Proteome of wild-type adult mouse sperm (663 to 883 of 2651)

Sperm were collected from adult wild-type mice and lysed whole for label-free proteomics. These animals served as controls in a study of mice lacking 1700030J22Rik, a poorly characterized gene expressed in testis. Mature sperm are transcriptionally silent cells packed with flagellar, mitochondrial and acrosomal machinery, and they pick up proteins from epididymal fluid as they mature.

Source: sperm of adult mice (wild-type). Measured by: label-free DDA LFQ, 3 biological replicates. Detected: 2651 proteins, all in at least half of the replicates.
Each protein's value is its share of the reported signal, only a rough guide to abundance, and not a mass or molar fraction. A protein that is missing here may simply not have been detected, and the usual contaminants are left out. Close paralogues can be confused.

rank	gene name	name	share (%)
663	Glipr1l3	GLI pathogenesis-related 1 like 3	0.021
664	Alad	Delta-aminolevulinic acid dehydratase	0.021
665	Rps3a	Small ribosomal subunit protein eS1	0.021
666	Ndufv1	NADH dehydrogenase [ubiquinone] flavoprotein 1, mitochondrial	0.021
667	Reep6	Receptor expression-enhancing protein 6	0.021
668	Etfb	Electron transfer flavoprotein subunit beta	0.02
669	Acsbg3	long-chain-fatty-acid--CoA ligase	0.02
670	Trap1	Heat shock protein 75 kDa, mitochondrial	0.02
671	Mfge8	Lactadherin	0.02
672	Rpl11	Large ribosomal subunit protein uL5	0.02
673	Rpl21	Large ribosomal subunit protein eL21	0.02
674	Amdhd2	N-acetylglucosamine-6-phosphate deacetylase	0.02
675	Gpnmb	Transmembrane glycoprotein NMB	0.02
676	Ndufb4	NADH dehydrogenase [ubiquinone] 1 beta subcomplex subunit 4	0.02
677	Nipsnap2	Protein NipSnap homolog 2	0.02
678	Cyb5r3	NADH-cytochrome b5 reductase 3	0.02
679	Ckb	Creatine kinase B-type	0.02
680	Hacd2	Very-long-chain (3R)-3-hydroxyacyl-CoA dehydratase 2	0.02
681	Rida	2-iminobutanoate/2-iminopropanoate deaminase	0.02
682	Rab5a	Ras-related protein Rab-5A	0.02
683	Cbr1	Carbonyl reductase [NADPH] 1	0.02
684	Prxl2a	Peroxiredoxin-like 2A	0.02
685	Hsd17b12	Very-long-chain 3-oxoacyl-CoA reductase	0.02
686	Rplp0	Large ribosomal subunit protein uL10	0.02
687	Ergic3	Endoplasmic reticulum-Golgi intermediate compartment protein 3	0.02
688	Rap1b	Ras-related protein Rap-1b	0.02
689	Rexo2	Oligoribonuclease, mitochondrial	0.02
690	Rpl18a	Large ribosomal subunit protein eL20	0.019
691	Cst13	Cystatin-13	0.019
692	Ptgr2	Prostaglandin reductase 2	0.019
693	Ipo5	Importin-5	0.019
694	Pudp	Pseudouridine-5'-phosphatase	0.019
695	Aifm1	Apoptosis-inducing factor 1, mitochondrial	0.019
696	Lman2	Vesicular integral-membrane protein VIP36	0.019
697	Hsd17b10	3-hydroxyacyl-CoA dehydrogenase type-2	0.019
698	Pgm1	Phosphoglucomutase-1	0.019
699	Zan	Zonadhesin	0.019
700	Stt3b	Dolichyl-diphosphooligosaccharide--protein glycosyltransferase subunit STT3B	0.019
701	Ppp2cb	Serine/threonine-protein phosphatase 2A catalytic subunit beta isoform	0.019
702	Cltc	Clathrin heavy chain 1	0.019
703	Man2b1	Lysosomal alpha-mannosidase	0.019
704	Spcs1	Signal peptidase complex subunit 1	0.019
705	Arf5	ADP-ribosylation factor 5	0.019
706	Pmis2	Transmembrane protein PMIS2	0.019
707	Pttg1ip	Pituitary tumor-transforming gene 1 protein-interacting protein	0.019
708	Arf4	ADP-ribosylation factor 4	0.019
709	Inpp1	Inositol polyphosphate 1-phosphatase	0.019
710	Vars1	Valine--tRNA ligase	0.019
711	Ndufb11	NADH dehydrogenase [ubiquinone] 1 beta subcomplex subunit 11, mitochondrial	0.019
712	Vim	Vimentin	0.019
713	Txndc8	Thioredoxin domain-containing protein 8	0.019
714	Rps21	Small ribosomal subunit protein eS21	0.019
715	Prkcsh	Glucosidase 2 subunit beta	0.019
716	Rpl22	Large ribosomal subunit protein eL22	0.019
717	Glrx5	Glutaredoxin-related protein 5, mitochondrial	0.019
718	Aldh7a1	Alpha-aminoadipic semialdehyde dehydrogenase	0.019
719	Adh1	Alcohol dehydrogenase 1	0.019
720	Acbd7	Acyl-CoA-binding domain-containing protein 7	0.019
721	H1-2	Histone H1.2	0.019
722	Cst3	Cystatin-C	0.018
723	Erp29	Endoplasmic reticulum resident protein 29	0.018
724	Znrd2	Protein ZNRD2	0.018
725	Isca1	Iron-sulfur cluster assembly 1 homolog, mitochondrial	0.018
726	Ndufb10	NADH dehydrogenase [ubiquinone] 1 beta subcomplex subunit 10	0.018
727	Nfs1	Cysteine desulfurase	0.018
728	Sec61a1	Protein transport protein Sec61 subunit alpha isoform 1	0.018
729	Lamp2	Lysosome-associated membrane glycoprotein 2	0.018
730	Bphl	Serine hydrolase BPHL	0.018
731	Aqp7	Aquaporin-7	0.018
732	Ak3	GTP:AMP phosphotransferase AK3, mitochondrial	0.018
733	Ppm1a	Protein phosphatase 1A	0.018
734	Timm50	Mitochondrial import inner membrane translocase subunit TIM50	0.018
735	Wars1	Tryptophan--tRNA ligase, cytoplasmic	0.018
736	Sgta	Small glutamine-rich tetratricopeptide repeat-containing protein alpha	0.018
737	Rps27	Small ribosomal subunit protein eS27	0.018
738	Pfn1	Profilin-1	0.018
739	Rnase9	Inactive ribonuclease-like protein 9	0.018
740	Apool	MICOS complex subunit Mic27	0.018
741	Atp6v1a	V-type proton ATPase catalytic subunit A	0.018
742	Rpl18	Large ribosomal subunit protein eL18	0.018
743	Cmpk1	UMP-CMP kinase	0.018
744	Sdhd	Succinate dehydrogenase [ubiquinone] cytochrome b small subunit, mitochondrial	0.018
745	Ywhab	14-3-3 protein beta/alpha	0.018
746	Rpl31	Large ribosomal subunit protein eL31	0.018
747	Myl6	Myosin light polypeptide 6	0.018
748	Csnk2b	Casein kinase II subunit beta	0.017
749	Oat	Ornithine aminotransferase, mitochondrial	0.017
750	Ppif	Peptidyl-prolyl cis-trans isomerase F, mitochondrial	0.017
751	Rala	Ras-related protein Ral-A	0.017
752	Ces1e	Carboxylesterase 1E	0.017
753	Acox3	Peroxisomal acyl-coenzyme A oxidase 3	0.017
754	Eef1d	Elongation factor 1-delta	0.017
755	Ctbp2	C-terminal-binding protein 2	0.017
756	Adam6b	A disintegrin and metallopeptidase domain 6B	0.017
757	Rack1	Small ribosomal subunit protein RACK1	0.017
758	Inpp5a	Inositol polyphosphate-5-phosphatase A	0.017
759	Rpl4	Large ribosomal subunit protein uL4	0.017
760	Gstm5	Glutathione S-transferase Mu 5	0.017
761	Rpl7	Large ribosomal subunit protein uL30	0.017
762	Rpl37a	Large ribosomal subunit protein eL43	0.017
763	Gprc5b	G-protein coupled receptor family C group 5 member B	0.017
764	Ly6a	Lymphocyte antigen 6A-2/6E-1	0.017
765	Grhpr	Glyoxylate reductase/hydroxypyruvate reductase	0.017
766	Gsr	Glutathione reductase, mitochondrial	0.017
767	Atp2a2	Sarcoplasmic/endoplasmic reticulum calcium ATPase 2	0.017
768	Pck2	Phosphoenolpyruvate carboxykinase [GTP], mitochondrial	0.017
769	Pccb	Propionyl-CoA carboxylase beta chain, mitochondrial	0.017
770	Pmpcb	Mitochondrial-processing peptidase subunit beta	0.017
771	Sec61b	Protein transport protein Sec61 subunit beta	0.017
772	Gstm7	Glutathione S-transferase Mu 7	0.017
773	Serpina3k	Serine protease inhibitor A3K	0.017
774	Rpl12	Large ribosomal subunit protein uL11	0.016
775	Hscb	Iron-sulfur cluster co-chaperone protein HscB	0.016
776	Dcun1d1	DCN1-like protein 1	0.016
777	Rps5	Small ribosomal subunit protein uS7	0.016
778	Rpl27	Large ribosomal subunit protein eL27	0.016
779	Cstb	Cystatin-B	0.016
780	Anxa13	Annexin A13	0.016
781	Sar1a	Small COPII coat GTPase SAR1A	0.016
782	Ssbp1	Single-stranded DNA-binding protein, mitochondrial	0.016
783	Rps25	Small ribosomal subunit protein eS25	0.016
784	Ppt1	Palmitoyl-protein thioesterase 1	0.016
785	Hmgb1	High mobility group protein B1	0.016
786	Mpc1	Mitochondrial pyruvate carrier 1	0.016
787	Pla2g6	85/88 kDa calcium-independent phospholipase A2	0.016
788	Ly6c1/Ly6c2	Lymphocyte antigen 6C1	0.016
789	Gdi2	Rab GDP dissociation inhibitor beta	0.016
790	Rpl28	Large ribosomal subunit protein eL28	0.016
791	Tufm	Elongation factor Tu, mitochondrial	0.016
792	Dad1	Dolichyl-diphosphooligosaccharide--protein glycosyltransferase subunit DAD1	0.016
793	Tuba3a	Tubulin alpha-3 chain	0.016
794	Sort1	Sortilin	0.016
795	Ran	GTP-binding nuclear protein Ran	0.016
796	Ahsg	Alpha-2-HS-glycoprotein	0.016
797	Rps17	Small ribosomal subunit protein eS17	0.016
798	Bdh1	D-beta-hydroxybutyrate dehydrogenase, mitochondrial	0.016
799	Rac1/Rac3/Rac2	Ras-related C3 botulinum toxin substrate 1	0.016
800	Defb42	Beta-defensin 42	0.016
801	Inmt	Indolethylamine N-methyltransferase	0.016
802	Ergic1	Endoplasmic reticulum-Golgi intermediate compartment protein 1	0.016
803	Nudt12	NAD-capped RNA hydrolase NUDT12	0.015
804	Clta	Clathrin light chain A	0.015
805	Gpx3	Glutathione peroxidase 3	0.015
806	Rpl3	Large ribosomal subunit protein uL3	0.015
807	Cylc2	Cylicin-2	0.015
808	Ppp1r12c	Protein phosphatase 1 regulatory subunit 12C	0.015
809	Ctsd	Cathepsin D	0.015
810	Slc25a21	Mitochondrial 2-oxodicarboxylate carrier	0.015
811	Ggh	Gamma-glutamyl hydrolase	0.015
812	Rpl26	Large ribosomal subunit protein uL24	0.015
813	Immt	MICOS complex subunit Mic60	0.015
814	Ndufa6	NADH dehydrogenase [ubiquinone] 1 alpha subcomplex subunit 6	0.015
815	Rpl8	Large ribosomal subunit protein uL2	0.015
816	Acadvl	Very long-chain specific acyl-CoA dehydrogenase, mitochondrial	0.015
817	G6pd2	Glucose-6-phosphate 1-dehydrogenase 2	0.015
818	Asrgl1	Isoaspartyl peptidase/L-asparaginase	0.015
819	Stt3a	Dolichyl-diphosphooligosaccharide--protein glycosyltransferase subunit STT3A	0.015
820	Rps28	Small ribosomal subunit protein eS28	0.015
821	Fech	Ferrochelatase, mitochondrial	0.015
822	Mydgf	Myeloid-derived growth factor	0.015
823	Rpl34	Large ribosomal subunit protein eL34	0.015
824	Ppp1r14bl	Protein phosphatase 1 regulatory subunit 14	0.015
825	Etfdh	Electron transfer flavoprotein-ubiquinone oxidoreductase, mitochondrial	0.015
826	Tmem177	Transmembrane protein 177	0.015
827	Glod4	Glyoxalase domain-containing protein 4	0.015
828	Tmed4	Transmembrane emp24 domain-containing protein 4	0.015
829	Lmnb1	Lamin-B1	0.015
830	Ndufb8	NADH dehydrogenase [ubiquinone] 1 beta subcomplex subunit 8, mitochondrial	0.015
831	Dnajc19	Mitochondrial import inner membrane translocase subunit TIM14	0.015
832	Armh2	Armadillo-like helical domain containing 2	0.015
833	Gsk3a	Glycogen synthase kinase-3 alpha	0.015
834	Eloc	Elongin-C	0.015
835	Ndufb9	NADH dehydrogenase [ubiquinone] 1 beta subcomplex subunit 9	0.015
836	Ggt1	Glutathione hydrolase 1 proenzyme	0.015
837	Atl3	Atlastin-3	0.015
838	Garin4	Golgi associated RAB2 interactor family member 4	0.015
839	Pgap2	Acyltransferase PGAP2	0.015
840	Ap1g1	AP-1 complex subunit gamma-1	0.014
841	Naga	Alpha-N-acetylgalactosaminidase	0.014
842	Spink10	Serine protease inhibitor Kazal-type 10	0.014
843	Atp6v1b2	V-type proton ATPase subunit B, brain isoform	0.014
844	Lman1	Protein ERGIC-53	0.014
845	Ndufs5	NADH dehydrogenase [ubiquinone] iron-sulfur protein 5	0.014
846	Gm49661	Predicted gene, 49661	0.014
847	Qsox1	Sulfhydryl oxidase 1	0.014
848	Ssr4	Translocon-associated protein subunit delta	0.014
849	Auh	Methylglutaconyl-CoA hydratase, mitochondrial	0.014
850	Tmem225	Transmembrane protein 225	0.014
851	Ctsh	Pro-cathepsin H	0.014
852	Acadsb	Short/branched chain specific acyl-CoA dehydrogenase, mitochondrial	0.014
853	Dpy19l1	Protein C-mannosyl-transferase DPY19L1	0.014
854	Acad10	Acyl-CoA dehydrogenase family member 10	0.014
855	Sgpp1	Sphingosine-1-phosphate phosphatase 1	0.014
856	Hacd3	Very-long-chain (3R)-3-hydroxyacyl-CoA dehydratase 3	0.014
857	Timm17b	Mitochondrial import inner membrane translocase subunit Tim17-B	0.014
858	Ndufa2	NADH dehydrogenase [ubiquinone] 1 alpha subcomplex subunit 2	0.014
859	Tmed7	Transmembrane emp24 domain-containing protein 7	0.014
860	Immp2l	Mitochondrial inner membrane protease subunit 2	0.014
861	Pfkm	ATP-dependent 6-phosphofructokinase, muscle type	0.014
862	Serpina1d	Alpha-1-antitrypsin 1-4	0.014
863	Dnajc5b	DnaJ homolog subfamily C member 5B	0.014
864	Ndufb5	NADH dehydrogenase [ubiquinone] 1 beta subcomplex subunit 5, mitochondrial	0.014
865	Sec22b	Vesicle-trafficking protein SEC22b	0.014
866	Ech1	Delta(3,5)-Delta(2,4)-dienoyl-CoA isomerase, mitochondrial	0.014
867	Rps7	Small ribosomal subunit protein eS7	0.014
868	Hsd17b4	Peroxisomal multifunctional enzyme type 2	0.014
869	Pmpca	Mitochondrial-processing peptidase subunit alpha	0.014
870	Anxa1	Annexin A1	0.014
871	Por	NADPH--cytochrome P450 reductase	0.013
872	Wfdc6a	WAP four-disulfide core domain protein 6A	0.013
873	Rps20	Small ribosomal subunit protein uS10	0.013
874	Slc25a54	Mitochondrial adenyl nucleotide antiporter SLC25A24	0.013
875	Dnajc10	DnaJ homolog subfamily C member 10	0.013
876	Plin3	Perilipin-3	0.013
877	Ociad2	OCIA domain-containing protein 2	0.013
878	Lta4h	Leukotriene A-4 hydrolase	0.013
879	Rpl14	Large ribosomal subunit protein eL14	0.013
880	Ndufb7	NADH dehydrogenase [ubiquinone] 1 beta subcomplex subunit 7	0.013
881	Txndc5	Thioredoxin domain-containing protein 5	0.013
882	Hpx	Hemopexin	0.013
883	Eif5a	Eukaryotic translation initiation factor 5A-1	0.013